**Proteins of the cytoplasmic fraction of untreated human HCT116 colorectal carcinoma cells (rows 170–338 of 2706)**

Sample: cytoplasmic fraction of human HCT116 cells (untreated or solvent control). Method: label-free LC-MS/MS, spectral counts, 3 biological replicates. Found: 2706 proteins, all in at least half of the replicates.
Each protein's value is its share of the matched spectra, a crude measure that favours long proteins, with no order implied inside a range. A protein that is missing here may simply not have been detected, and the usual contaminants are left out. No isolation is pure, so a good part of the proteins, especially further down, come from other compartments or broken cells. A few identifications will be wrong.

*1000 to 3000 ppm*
- AK2 [P54819]: annotated in: mitochondrion
- ANXA3 [P12429]
- CLIC1 [O00299]: annotated in: nucleus and cytoplasm
- CPOX [P36551]: annotated in: mitochondrion
- CTNND1 [O60716]: annotated in: cell junction and adherens junction
- EIF3C [Q99613]: annotated in: cytoplasm
- EIF5B [O60841]: annotated in: cytoplasm
- FSCN1 [Q16658]: annotated in: cytoplasm and cytosol
- GFPT1 [Q06210]
- GMPS [P49915]: annotated in: cytoplasm and cytosol
- HADHA [P40939]: annotated in: mitochondrion
- IPO7 [O95373]: annotated in: cytoplasm and nucleus
- ITGA6 [P23229]: annotated in: cell membrane
- LAP3 [P28838]: annotated in: cytoplasm
- LONP1 [P36776]: annotated in: mitochondrion
- MCM7 [P33993]: annotated in: nucleus and chromosome
- NCL [P19338]: annotated in: nucleus and nucleolus
- PDIA6 [Q15084]: annotated in: endoplasmic reticulum and cell membrane
- PGD [P52209]: annotated in: cytoplasm
- PRKDC [P78527]: annotated in: nucleus and nucleolus
- PSMC5 [P62195]: annotated in: cytoplasm and nucleus
- QARS1 [P47897]: annotated in: cytoplasm and cytosol
- RARS1 [P54136]: annotated in: cytoplasm and cytosol
- RPN1 [P04843]: annotated in: endoplasmic reticulum and melanosome
- RUVBL1 [Q9Y265]: annotated in: nucleus and nucleoplasm
- SERBP1 [Q8NC51]: annotated in: cytoplasm and nucleus
- SHMT2 [P34897]: annotated in: mitochondrion and cytoplasm
- STIP1 [P31948]: annotated in: cytoplasm and nucleus
- USP5 [P45974]: annotated in: cytoplasm and stress granule
- YARS1 [P54577]: annotated in: cytoplasm and nucleus

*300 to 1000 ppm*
- ABHD10 [Q9NUJ1]: annotated in: mitochondrion
- ACACA [Q13085]: annotated in: cytoplasm and cytosol
- ACOT7 [O00154]: annotated in: cytoplasm and cytosol
- ACTR3 [P61158]: annotated in: cytoplasm and cytoskeleton
- AHSA1 [O95433]: annotated in: cytoplasm and cytosol
- ALDOC [P09972]
- ANXA4 [P09525]: annotated in: zymogen granule membrane
- AP2B1 [P63010]: annotated in: cell membrane and membrane
- APMAP [Q9HDC9]: annotated in: membrane
- ARF1 [P84077]: annotated in: Golgi and synapse
- ASNS [P08243]
- C1QBP [Q07021]: annotated in: mitochondrion and nucleus
- CALM1 [P62158]
- CALU [O43852]: annotated in: endoplasmic reticulum and Golgi
- CAP1 [Q01518]: annotated in: cell membrane
- CAPNS1 [P04632]: annotated in: cytoplasm and cell membrane
- CAPZA1 [P52907]: annotated in: cytoplasm and cytoskeleton
- CFL1 [P23528]: annotated in: nucleus and cytoplasm
- CHORDC1 [Q9UHD1]
- CLUH [O75153]: annotated in: cytoplasm and cytoplasmic granule
- CNDP2 [Q96KP4]: annotated in: cytoplasm
- COPB2 [P35606]: annotated in: cytoplasm and cytosol
- CSDE1 [O75534]: annotated in: cytoplasm and stress granule
- CTNNB1 [P35222]: annotated in: cytoplasm and nucleus
- DDX3X [O00571]: annotated in: cell membrane and nucleus
- DHX9 [Q08211]: annotated in: nucleus and nucleoplasm
- DNM1L [O00429]: annotated in: cytoplasm and cytosol
- DPP3 [Q9NY33]: annotated in: cytoplasm and cytosol
- DPYSL2 [Q16555]: annotated in: cytoplasm and cytosol
- ECPAS [Q5VYK3]: annotated in: endoplasmic reticulum and endosome
- EEF1D [P29692]: annotated in: nucleus
- EIF2S1 [P05198]: annotated in: cytoplasm and stress granule
- EIF2S3 [P41091]: annotated in: cytoplasm and cytosol
- EIF3D [O15371]: annotated in: cytoplasm
- EIF3E [P60228]: annotated in: cytoplasm and nucleus
- EIF3I [Q13347]: annotated in: cytoplasm
- EIF3L [Q9Y262]: annotated in: cytoplasm
- EIF3M [Q7L2H7]: annotated in: cytoplasm
- EIF4A3 [P38919]: annotated in: nucleus and cytoplasm
- EIF4G2 [P78344]
- ESD [P10768]: annotated in: cytoplasm and cytoplasmic vesicle
- ETF1 [P62495]: annotated in: cytoplasm
- ETFB [P38117]: annotated in: mitochondrion
- FARSB [Q9NSD9]: annotated in: cytoplasm
- FLII [Q13045]: annotated in: nucleus and cytoplasm
- G3BP1 [Q13283]: annotated in: cytoplasm and cytosol
- GDA [Q9Y2T3]
- GLUD1 [P00367]: annotated in: mitochondrion and endoplasmic reticulum
- GOT1 [P17174]: annotated in: cytoplasm
- GOT2 [P00505]: annotated in: mitochondrion and cell membrane
- GSR [P00390]: annotated in: mitochondrion and cytoplasm
- GSTP1 [P09211]: annotated in: cytoplasm and mitochondrion
- HARS1 [P12081]: annotated in: cytoplasm
- HDGF [P51858]: annotated in: nucleus and cytoplasm
- HMGB1 [P09429]: annotated in: nucleus and chromosome
- HNRNPF [P52597]: annotated in: nucleus and nucleoplasm
- HNRNPH1 [P31943]: annotated in: nucleus and nucleoplasm
- HNRNPK [P61978]: annotated in: cytoplasm and nucleus
- HSD17B10 [Q99714]: annotated in: mitochondrion
- HSPE1 [P61604]: annotated in: mitochondrion
- IDE [P14735]: annotated in: cytoplasm and cytosol
- IGF2BP2 [Q9Y6M1]: annotated in: nucleus and cytoplasm
- ILF3 [Q12906]: annotated in: nucleus and nucleolus
- ITGB1 [P05556]: annotated in: cell membrane and cell projection
- KPNA2 [P52292]: annotated in: cytoplasm and nucleus
- KRT18 [P05783]: annotated in: nucleus and cytoplasm
- LGALS1 [P09382]: annotated in: secreted and extracellular space
- MCMBP [Q9BTE3]: annotated in: nucleus
- MYL12B [O14950]
- MYO6 [Q9UM54]: annotated in: Golgi and nucleus
- NAMPT [P43490]: annotated in: nucleus and cytoplasm
- NDUFS1 [P28331]: annotated in: mitochondrion
- NOMO2 [Q5JPE7]: annotated in: endoplasmic reticulum
- NSFL1C [Q9UNZ2]: annotated in: nucleus and Golgi
- NUDC [Q9Y266]: annotated in: cytoplasm and cytoskeleton
- OAT [P04181]: annotated in: mitochondrion
- OGDH [Q02218]: annotated in: mitochondrion and nucleus
- OLA1 [Q9NTK5]: annotated in: cytoplasm and nucleus
- PAK2 [Q13177]: annotated in: cytoplasm and nucleus
- PARK7 [Q99497]: annotated in: cell membrane and cytoplasm
- PGM1 [P36871]: annotated in: cytoplasm
- PGM2 [Q96G03]: annotated in: cytoplasm and cytosol
- PHB1 [P35232]: annotated in: mitochondrion and nucleus
- PHB2 [Q99623]: annotated in: mitochondrion and cytoplasm
- PHGDH [O43175]
- PPAT [Q06203]
- PPM1G [O15355]: annotated in: cytoplasm and membrane
- PRDX6 [P30041]: annotated in: cytoplasm and lysosome
- PRKCSH [P14314]: annotated in: endoplasmic reticulum
- PRMT5 [O14744]: annotated in: cytoplasm and nucleus
- PSAP [P07602]: annotated in: lysosome and secreted
- PSAT1 [Q9Y617]
- PSMC1 [P62191]: annotated in: cytoplasm and nucleus
- PSMC4 [P43686]: annotated in: cytoplasm and nucleus
- PSMD11 [O00231]: annotated in: nucleus and cytoplasm
- PSMD3 [O43242]
- PSME1 [Q06323]
- PYCR1 [P32322]: annotated in: mitochondrion
- RAN [P62826]: annotated in: nucleus and cytoplasm
- RNH1 [P13489]: annotated in: cytoplasm and nucleus
- RPL23 [P62829]: annotated in: cytoplasm
- RPL4 [P36578]: annotated in: cytoplasm
- RPL5 [P46777]: annotated in: cytoplasm and nucleus
- RPL7 [P18124]: annotated in: cytoplasm
- RPLP0 [P05388]: annotated in: nucleus and cytoplasm
- RPLP2 [P05387]
- RPN2 [P04844]: annotated in: endoplasmic reticulum
- RPS10 [P46783]: annotated in: cytoplasm and nucleus
- RPS12 [P25398]: annotated in: cytoplasm and nucleus
- RPS3 [P23396]: annotated in: cytoplasm and nucleus
- RPS3A [P61247]: annotated in: cytoplasm and nucleus
- RRBP1 [Q9P2E9]: annotated in: endoplasmic reticulum
- RRM1 [P23921]: annotated in: cytoplasm
- RUVBL2 [Q9Y230]: annotated in: nucleus and nucleoplasm
- SARS1 [P49591]: annotated in: cytoplasm and nucleus
- SERPINB5 [P36952]: annotated in: secreted and extracellular space
- SFN [P31947]: annotated in: cytoplasm and nucleus
- SLC25A5 [P05141]: annotated in: mitochondrion and membrane
- SLC3A2 [P08195]: annotated in: apical cell membrane and cell membrane
- SSB [P05455]: annotated in: nucleus
- STK39 [Q9UEW8]: annotated in: cytoplasm and nucleus
- TARS1 [P26639]: annotated in: cytoplasm
- TNPO1 [Q92973]: annotated in: cytoplasm and nucleus
- TRIM25 [Q14258]: annotated in: cytoplasm and stress granule
- TTLL12 [Q14166]: annotated in: cytoplasm and midbody
- TXN [P10599]: annotated in: nucleus and cytoplasm
- UBA2 [Q9UBT2]: annotated in: cytoplasm and nucleus
- UBA6 [A0AVT1]
- UBR4 [Q5T4S7]: annotated in: cytoplasm and cytoskeleton
- UCHL5 [Q9Y5K5]: annotated in: cytoplasm and nucleus
- UGDH [O60701]
- UGGT1 [Q9NYU2]: annotated in: endoplasmic reticulum
- UPF1 [Q92900]: annotated in: cytoplasm and p-body
- UQCRC1 [P31930]: annotated in: mitochondrion
- UQCRC2 [P22695]: annotated in: mitochondrion
- USP7 [Q93009]: annotated in: nucleus and cytoplasm
- VDAC1 [P21796]: annotated in: mitochondrion and cell membrane
- VPS35 [Q96QK1]: annotated in: cytoplasm and membrane
- YBX1 [P67809]: annotated in: cytoplasm and nucleus